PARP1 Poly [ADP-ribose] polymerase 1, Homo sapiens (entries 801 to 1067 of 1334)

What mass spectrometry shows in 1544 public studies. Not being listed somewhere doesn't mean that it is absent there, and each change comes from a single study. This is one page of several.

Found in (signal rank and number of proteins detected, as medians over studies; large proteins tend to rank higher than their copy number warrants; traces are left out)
- 2-cell embryo | no. 1900 of 6100 (1 study)
- bone marrow mesenchymal stromal cells | no. 1700 of 4800 (2 studies, 1500 to 1900)
- meninges | no. 1300 of 2800 (2 studies, 860 to 1700)
- NCI-H292 cells | no. 1100 of 2000 (1 study)
- intestine | no. 1300 of 2600 (1 study)
- mitral valve | no. 1300 of 3000 (1 study)
- myoblasts | no. 1300 of 2700 (2 studies, 1000 to 1500)
- induced hepatocytes | no. 1900 of 5900 (1 study)
- myoblasts (Homo sapiens with Zika virus) | no. 1400 of 3300 (1 study)
- parietal cortex | no. 1500 of 3700 (1 study)
- skeletal muscle fibers | no. 1200 of 2300 (6 studies, 990 to 1500)
- sensorimotor cortex | no. 1500 of 3200 (1 study)
- HepaRG cells | no. 1200 of 2200 (3 studies, 550 to 1200)
- thyroid | no. 1100 of 1900 (3 studies, 1000 to 1400)
- gingiva | no. 980 of 1400 (1 study)
- middle temporal gyrus | no. 1500 of 3200 (1 study)
- cardiac fibroblasts | no. 1500 of 3200 (2 studies, 870 to 2100)
- HFE145 cells | no. 1300 of 2400 (1 study)
- mural thrombus | no. 1100 of 1700 (1 study)
- perirhinal cortex | no. 1900 of 4900 (1 study)
- intestinal organoid monolayers (Homo sapiens with microbial community) | no. 2100 of 6300 (1 study)
- esophageal epithelium | no. 1400 of 2500 (1 study)
- rectal cancer | no. 1700 of 4000 (1 study)
- limbal epithelial stem cells | no. 1800 of 4100 (1 study)
- temporal lobe | no. 1700 of 3800 (1 study)
- appendix | no. 1200 of 2000 (1 study)
- right ventricle myocardium | no. 1500 of 2600 (1 study)
- blood neutrophils | no. 1900 of 4500 (2 studies, 1500 to 2300)
- circulating osteoprogenitor cells | no. 1500 of 2900 (1 study)
- HMEC-1 cells | no. 1700 of 3300 (1 study)
- brown adipocytes | no. 1600 of 3100 (1 study)
- organotypic epidermis | no. 2400 of 6700 (1 study)
- glomerulus | no. 1300 of 1900 (3 studies, 890 to 1500)
- tumor interstitial fluid | no. 1400 of 2200 (1 study)
- infrarenal aorta | no. 1500 of 2300 (1 study)
- HCA2 fibroblasts | no. 1300 of 2000 (1 study)
- adipocytes | no. 1900 of 3700 (2 studies, 950 to 2800)
- subcutaneous adipose tissue | no. 2000 of 3900 (3 studies, 1200 to 2500)
- pheochromocytoma cells | no. 1900 of 3600 (1 study)
- alveolar type 2 epithelial cells | no. 1600 of 2600 (1 study)
- left ventricle myocardium | no. 1700 of 2700 (2 studies, 1600 to 1700)
- femoral artery | no. 1900 of 3600 (1 study)
- fibroblastic foci | no. 1700 of 2700 (1 study)
- jejunal enterocytes | no. 2600 of 6200 (1 study)
- myocardium | no. 2000 of 2800 (1 study)
- aortic valve | no. 2300 of 3800 (1 study)
- hepatocyte-like cells | no. 2200 of 3300 (1 study)
- skin organoid epidermis | no. 3300 of 7100 (1 study)
- sperm | no. 3200 of 6300 (2 studies, 1700 to 4800)
- monocyte-derived mature dendritic cells (Homo sapiens with Human alphaherpesvirus 2) | no. 2600 of 3800 (1 study)
- monocyte-derived mature dendritic cells | no. 2600 of 3800 (1 study)
- bronchoalveolar lavage fluid | no. 2900 of 4600 (1 study)

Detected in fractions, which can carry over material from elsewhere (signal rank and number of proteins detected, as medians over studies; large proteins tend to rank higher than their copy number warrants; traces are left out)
- Jurkat cells, nucleus | no. 4 of 1900 (1 study)
- HAP1 cells, nucleus | no. 5 of 2400 (1 study)
- REH cells, nucleus | no. 6 of 1400 (1 study)
- HEK293 cells, nucleoplasm | no. 10 of 3700 (2 studies, 4 to 16)
- HEK293T cells, gel filtration complex fractions | no. 8 of 1500 (1 study)
- HEK293 cells, chromatin | no. 16 of 4500 (1 study)
- HEK293 cells, Sarkosyl-soluble fraction | no. 14 of 3300 (1 study)
- HEK293T cells, extracellular vesicles | no. 16 of 2300 (4 studies, 5 to 30)
- naive pluripotent stem cells, chromatin | no. 27 of 5600 (1 study)
- HEK293T cells, FUS droplets | no. 19 of 2400 (1 study)
- MOLM-13 cells, mitochondria | no. 18 of 2100 (1 study)
- fibroblasts, nucleus | no. 32 of 6600 (1 study)
- fibroblasts, nucleus (Homo sapiens with Murine respirovirus) | no. 33 of 6600 (1 study)
- HEK293T cells, polyG inclusions | no. 11 of 520 (1 study)
- HEK293 cells, nucleus | no. 18 of 1200 (1 study)
- K562 cells, lysosomes | no. 35 of 3700 (1 study)
- KBM-7 cells, chromatin | no. 35 of 3200 (1 study)
- Huh7 cells, nucleus | no. 41 of 4200 (1 study)
- HEK293F cells, nucleus | no. 47 of 5100 (1 study)
- HEK293 cells, soluble fraction | no. 46 of 4300 (1 study)
- BV-173 cells, cell surface | no. 45 of 2500 (1 study)
- HL-60 cells, nucleus | no. 36 of 1600 (2 studies, 9 to 63)
- RS4;11 cells, cell surface | no. 47 of 2600 (1 study)
- HEK293T cells, microsomes | no. 75 of 6400 (1 study)
- MCF-12F cells, mitochondria | no. 45 of 2100 (1 study)
- HCT116 cells, nucleus | no. 56 of 3100 (4 studies, 24 to 180)
- K562 cells, NP-40-soluble fraction | no. 76 of 5400 (1 study)
- virions (Zaire ebolavirus with Homo sapiens) | no. 60 of 3300 (1 study)
- RPMI 8226 cells, cell surface | no. 58 of 2900 (2 studies, 53 to 63)
- NCI-H2081 cells, culture medium | no. 41 of 1400 (1 study)
- MDS-L cells, nucleus | no. 55 of 2400 (1 study)
- MIA PaCa-2 cells, membranes | no. 54 of 2300 (1 study)
- metastatic melanoma tissue, extracellular vesicles | no. 91 of 6000 (1 study)
- SUP-B15 cells, cell surface | no. 58 of 2300 (1 study)
- U2OS cells, mitochondria | no. 55 of 2100 (1 study)
- colorectal cancer cell lines, culture medium | no. 77 of 4100 (1 study)
- BEAS-2B cells, nucleus | no. 74 of 3600 (1 study)
- HCT116 cells, mitochondria | no. 65 of 2700 (1 study)
- lung cancer cell lines, culture medium | no. 81 of 4100 (1 study)
- SU-DHL-5 cells, chromatin | no. 77 of 3400 (1 study)
- RPE1 cells, chromatin | no. 90 of 4600 (1 study)
- NCCIT cells, membranes | no. 78 of 3400 (1 study)
- BEL-1 cells, cell surface | no. 65 of 2300 (1 study)
- SK-BR-3 cells, membranes | no. 70 of 2500 (1 study)
- kidney organoids, cellular fraction | no. 95 of 4100 (1 study)
- HD-MB03 cells, nucleus | no. 70 of 2200 (1 study)
- HEK293 cells, exported nanoparticle-condensate complexes | no. 77 of 2500 (1 study)
- HCC4018 cells, culture medium | no. 59 of 1500 (1 study)
- K562 cells, lysosomal insoluble fraction | no. 93 of 3600 (1 study)
- HEK293F cells, cytoplasm | no. 120 of 5700 (1 study)
- HCT116 cells, membranes | no. 88 of 3100 (2 studies, 62 to 110)
- Huh7 cells, culture medium | no. 63 of 1400 (1 study)
- KOPN-8 cells, cell surface | no. 82 of 2100 (1 study)
- KM12L4a cells, culture medium | no. 96 of 2700 (1 study)
- L363 cells, cell surface | no. 100 of 3000 (1 study)
- OE21 cells, culture medium | no. 70 of 1200 (1 study)
- REH cells, cell surface | no. 97 of 2300 (1 study)
- LoVo cells, extracellular vesicles | no. 99 of 2000 (1 study)
- LAPC-4 cells, extracellular vesicles | no. 170 of 5600 (1 study)
- fetal cortex cerebroids, cellular CHAPS-soluble fraction | no. 120 of 2700 (1 study)
- pancreatic cancer cell lines, nucleus | no. 120 of 2800 (1 study)
- MM.1S cells, cell surface | no. 130 of 2900 (1 study)
- NCI-H358 cells in decellularized lung scaffold, extracellular matrix extract (Homo sapiens with Rattus norvegicus) | no. 130 of 3000 (1 study)
- HEK293T cells, lysosomes | no. 120 of 2600 (1 study)
- SEM cells, cell surface | no. 120 of 2400 (1 study)
- HEK293 cells, mitochondria | no. 140 of 3400 (5 studies, 92 to 600)
- glioblastoma cells, mitochondria-associated membranes | no. 220 of 7500 (1 study)
- HEK293 cells, culture medium | no. 110 of 1900 (2 studies, 27 to 190)
- H1299 cells, nuclear inclusions | no. 150 of 3300 (1 study)
- HCT116 cells, nucleoli | no. 79 of 970 (1 study)
- PC-3 cells, extracellular vesicles | no. 160 of 3600 (1 study)
- MDA-MB-231 cells, nucleus | no. 180 of 4600 (1 study)
- pancreatic cancer stem cells, culture medium | no. 98 of 1400 (1 study)
- K562 cells, extracellular vesicles | no. 110 of 1700 (2 studies, 100 to 120)
- EBV B lymphoblastoid cells, cell surface | no. 140 of 2700 (1 study)
- pancreatic cancer cells, culture medium | no. 99 of 1300 (1 study)
- stomach, ultrafiltrate below 10 kDa | no. 110 of 1700 (1 study)
- ARH-77 cells, cell surface | no. 140 of 2500 (1 study)
- U2OS cells, chromatin | no. 170 of 3600 (2 studies, 84 to 260)
- Ewing sarcoma xenograft tumors, plasma membrane (Homo sapiens with Mus musculus) | no. 120 of 1800 (1 study)
- plasma cells, cell surface | no. 170 of 3500 (1 study)
- HEK293T cells, culture medium | no. 120 of 1600 (1 study)
- MEG-01 cells, secretome | no. 140 of 2300 (1 study)
- cancer-associated fibroblasts, culture medium | no. 200 of 4100 (1 study)
- BLaER1 cells, chromatin | no. 210 of 4800 (1 study)
- TOM-1 cells, cell surface | no. 150 of 2300 (1 study)
- HEK293 cells, polysome fractions 11-20 | no. 150 of 2300 (1 study)
- kidney organoids, extracellular matrix | no. 190 of 3500 (1 study)
- HEK293T cells, SDS-insoluble fraction | no. 52 of 280 (1 study)
- U2OS cells, nucleus | no. 150 of 2300 (2 studies, 93 to 210)
- MCF10A cells, extracellular vesicles | no. 100 of 1000 (1 study)
- fetal cortex cerebroids, soluble ECM fraction | no. 170 of 2800 (1 study)
- Expi293F cells, extracellular vesicles | no. 180 of 2900 (1 study)
- coronary artery endothelial cells, nucleus | no. 110 of 1200 (1 study)
- KG-1a cells, SMA-resistant membranes | no. 170 of 2700 (1 study)
- SW480 cells, extracellular vesicles | no. 150 of 2000 (1 study)
- HCT116 cells, culture medium | no. 160 of 2400 (2 studies, 140 to 190)
- myeloma plasma cells, cell surface | no. 150 of 2000 (1 study)
- LNCaP cells, extracellular vesicles | no. 210 of 3800 (1 study)
- C-33 A cells, cytoplasm | no. 170 of 2300 (1 study)
- PC-3 cells, membranes | no. 240 of 4600 (1 study)
- HEK293F cells, sucrose cushion pellet | no. 160 of 2000 (1 study)
- HEK293T cells, mitochondria | no. 190 of 2700 (1 study)
- SH-SY5Y cells, cell surface | no. 170 of 2300 (1 study)
- iPSC-derived cortical neurons, insoluble fraction | no. 210 of 3200 (1 study)
- Huh7 cells, cytoplasm | no. 280 of 5700 (1 study)
- 3D bone model, culture medium | no. 180 of 2300 (1 study)
- HEK293 cells, polysome fractions 9-10 | no. 200 of 2900 (1 study)
- MDA-MB-231 cells, mitochondria | no. 180 of 2100 (1 study)
- rhabdomyosarcoma cells, membranes | no. 270 of 4500 (1 study)
- MDA-MB-468 cells, culture medium | no. 200 of 2400 (1 study)
- T128 cells, cell surface | no. 210 of 2800 (1 study)
- MCF7 cells, membrane and organelle fraction | no. 170 of 1800 (1 study)
- T47D cells, mitochondria | no. 180 of 2100 (1 study)
- LS1034 cells, culture medium | no. 310 of 5700 (1 study)
- prostate cancer cells, culture medium | no. 240 of 3600 (2 studies, 200 to 290)
- HEK293F cells, microsomes | no. 240 of 3500 (1 study)
- HCT116 cells, extracellular vesicles | no. 180 of 1800 (1 study)
- AMO-1 cells, cell surface | no. 220 of 2600 (3 studies, 97 to 350)
- HNSCC cell lines, culture medium | no. 240 of 3000 (1 study)
- NGP cells, plasma membrane | no. 320 of 5500 (1 study)
- LN-308 cells, culture medium | no. 140 of 1100 (1 study)
- THP-1 macrophages, culture medium | no. 120 of 700 (2 studies, 30 to 210)
- OMM2.5 cells, extracellular vesicles | no. 190 of 1600 (1 study)
- NB-EBC1 cells, plasma membrane | no. 340 of 5000 (1 study)
- brain microvascular endothelial cells, extracellular vesicles | no. 230 of 2200 (2 studies, 160 to 290)
- NCI-H358 tumoroids, extracellular matrix extract | no. 240 of 2500 (1 study)
- induced pluripotent stem cells, culture medium | no. 200 of 1600 (1 study)
- pancreatic cancer cell lines, culture medium | no. 270 of 2900 (2 studies, 64 to 480)
- HAP1 cells, mitochondria | no. 270 of 2700 (1 study)
- lung fibroblasts, extracellular matrix | no. 150 of 850 (1 study)
- 1411H cells, culture medium | no. 170 of 990 (1 study)
- RL95-2 cells, extracellular vesicles | no. 200 of 1400 (1 study)
- MDA-MB-231 cells, culture medium | no. 290 of 2800 (2 studies, 200 to 380)
- cerebral cortex, microvessels | no. 420 of 6100 (1 study)
- HL-60 cells, SMA-resistant membranes | no. 200 of 1400 (1 study)
- HCT116 cells, cytoplasm | no. 310 of 3200 (1 study)
- SH-SY5Y cells, extracellular neuromelanin-like granules | no. 240 of 1900 (1 study)
- KU812 cells, RNA-binding proteome | no. 210 of 1400 (1 study)
- SiHa cells, cytoplasm | no. 260 of 2200 (1 study)
- brain, sarkosyl-insoluble fraction | no. 290 of 2500 (1 study)
- LoVo cells, culture medium | no. 260 of 2100 (1 study)
- COLO 205 cells, extracellular vesicles | no. 270 of 2100 (1 study)
- AC16 cells, extracellular vesicles | no. 270 of 2000 (1 study)
- RPE1 cells, DNA-protein cross-links | no. 280 of 2200 (1 study)
- Kelly cells, culture medium | no. 160 of 690 (1 study)
- PNT2 cells, membranes | no. 340 of 3000 (1 study)
- NB-19 cells, culture medium | no. 170 of 750 (1 study)
- keratinocytes, integrin adhesion complexes | no. 240 of 1500 (1 study)
- Caco-2 cells, culture medium | no. 290 of 2200 (1 study)
- Jurkat cells, SMA-resistant membranes | no. 250 of 1500 (1 study)
- HEK293 cells, cytosol | no. 380 of 3500 (1 study)
- Huh7 cells, polysomes (Homo sapiens with Zika virus) | no. 200 of 960 (1 study)
- Huh7 cells, polysomes (Homo sapiens with Poliovirus) | no. 200 of 990 (1 study)
- glioblastoma cells, culture medium | no. 320 of 2300 (2 studies, 86 to 560)
- Man-13 embryonic stem cells, culture medium | no. 320 of 2300 (1 study)
- Kelly cells, plasma membrane | no. 390 of 3400 (1 study)
- RKO cells, culture medium | no. 320 of 2200 (1 study)
- MIA PaCa-2 cells, culture medium | no. 350 of 2600 (2 studies, 290 to 410)
- Huh7 cells, polysomes | no. 220 of 990 (1 study)
- iPSC-derived motor neurons, synaptosomes | no. 420 of 3300 (1 study)
- angular gyrus, sarkosyl-insoluble fraction | no. 640 of 7500 (1 study)
- frontal cortex, sarkosyl-insoluble fraction | no. 340 of 2100 (1 study)
- fibroblasts, organelles | no. 610 of 6700 (1 study)
- pancreatic ductal adenocarcinoma cells, secretome | no. 420 of 3100 (1 study)
- IMR-90 cells, insoluble fraction | no. 660 of 7300 (1 study)
- H522 cells, culture medium | no. 270 of 1300 (1 study)
- U937 cells, culture medium | no. 350 of 2100 (1 study)
- Caco-2 cells, extracellular vesicles | no. 320 of 1700 (1 study)
- iPSC-derived cardiac fibroblast matrix, decellularized extracellular matrix | no. 600 of 5700 (1 study)
- Jurkat cells, extracellular vesicles | no. 440 of 3100 (2 studies, 130 to 750)
- HBEC34-KT cells, culture medium | no. 300 of 1400 (1 study)
- WI-26 fibroblasts, culture medium | no. 360 of 2000 (1 study)
- COLO 205 cells, culture medium | no. 380 of 2200 (1 study)
- cerebral cortex, sarkosyl-insoluble fraction | no. 350 of 1800 (1 study)
- breast cancer bone metastatic cells, Dact1 condensates | no. 270 of 1100 (1 study)
- retina, RIPA buffer extract | no. 560 of 4600 (1 study)
- A549 cells, nucleus | no. 330 of 1500 (1 study)
- IMR-5 cells, plasma membrane | no. 560 of 4500 (1 study)
- SK-N-AS cells, plasma membrane | no. 560 of 4400 (1 study)
- MDA-MB-231 cells, extracellular vesicles | no. 370 of 1800 (2 studies, 220 to 520)
- retina, extracellular vesicles | no. 310 of 1300 (1 study)
- HT-29 cells, extracellular vesicles | no. 430 of 2300 (1 study)
- SH-SY5Y cells, plasma membrane | no. 610 of 4600 (1 study)
- SK-N-BE(2)-C cells, plasma membrane | no. 630 of 4900 (1 study)
- IMR-90 cells, soluble fraction | no. 780 of 7100 (1 study)
- THP-1 cells, culture medium | no. 420 of 2000 (1 study)
- iPSC-derived cardiomyocytes, culture medium | no. 370 of 1500 (1 study)
- RPE-1 cells, cell-derived extracellular matrix | no. 330 of 1200 (1 study)
- brain microvascular endothelial cells, extracellular vesicles (Homo sapiens with Escherichia coli) | no. 330 of 1200 (1 study)
- MCF-7 cells, extracellular vesicles | no. 430 of 2000 (4 studies, 200 to 560)
- trophectoderm stem cells, nanovesicles | no. 440 of 2100 (1 study)
- iPSC-derived astrocytes, culture medium | no. 540 of 3100 (1 study)
- middle frontal gyrus, membranes | no. 400 of 1700 (1 study)
- brain microvessels, microvessels | no. 400 of 1600 (1 study)
- NLF cells, plasma membrane | no. 670 of 4300 (1 study)
- breast cancer cell lines, culture medium | no. 390 of 1500 (1 study)
- HaCaT cells, culture medium | no. 370 of 1300 (1 study)
- HS-5 cells, culture medium | no. 460 of 1900 (1 study)
- fetal cortex cerebroids, insoluble extracellular matrix fraction | no. 530 of 2500 (1 study)
- fibroblasts, organelles (Homo sapiens with Murine respirovirus) | no. 870 of 6700 (1 study)
- MOLM-14 cells, extracellular vesicles | no. 570 of 2800 (1 study)
- pancreatic cancer cell lines, cell surface | no. 640 of 3600 (1 study)
- HT-29 cells, culture medium | no. 510 of 2200 (1 study)
- PANC-1 cells, culture medium | no. 590 of 2800 (1 study)
- HEK293F cells, cytosol | no. 600 of 2900 (1 study)
- NBL-S cells, plasma membrane | no. 780 of 4800 (1 study)
- liver, low-speed pellet | no. 680 of 3600 (1 study)
- colorectal cancer organoids, culture medium | no. 700 of 3700 (1 study)
- neuroblastoma xenograft, plasma membrane | no. 760 of 4300 (1 study)
- A549 cells, late endosomes (Homo sapiens with Influenza A virus) | no. 1000 of 7200 (1 study)
- iPSC-derived astrocytes, extracellular vesicles (Homo sapiens with JC polyomavirus) | no. 710 of 3600 (1 study)
- SW480 cells, culture medium | no. 730 of 3700 (2 studies, 400 to 1100)
- angular gyrus, Sarkosyl-soluble fraction | no. 780 of 4000 (1 study)
- foreskin fibroblasts, cytoplasm | no. 950 of 5900 (1 study)